## Phe-Tyr

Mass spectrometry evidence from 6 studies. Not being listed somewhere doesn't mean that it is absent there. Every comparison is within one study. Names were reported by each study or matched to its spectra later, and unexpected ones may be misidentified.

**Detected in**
- cultured cells (Eggerthella lenta) [1 study]
- cultured cells (Fusobacterium nucleatum) [1 study]
- jejunum lumen (Homo sapiens) [1 study]
- feces (Homo sapiens) [1 study]
- A549 cells (Homo sapiens) [1 study]
- A549 cells (Homo sapiens with Rickettsia parkeri) [1 study]
- cultured cells (Veillonella parvula) [1 study]
- small intestine lumen (microbial community with Homo sapiens) [1 study]
- stool (microbial community with Homo sapiens) [1 study]
- feces (microbial community with Homo sapiens) [1 study]

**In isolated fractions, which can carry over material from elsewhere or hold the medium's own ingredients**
- cultured cells, culture medium (Veillonella parvula) [1 study]

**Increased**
- age 2 months vs birth — feces of infants and young children — 7.3× (n=40)
- age 6 months vs birth — feces of infants and young children — 6× (n=40)
- age 24 months vs birth — feces of infants and young children — 2.6× (n=40)

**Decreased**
- 48 h vs 6 h of growth in Mega medium — anaerobic liquid cultures of Fusobacterium nucleatum (cells and medium) — 2.9× (n=3)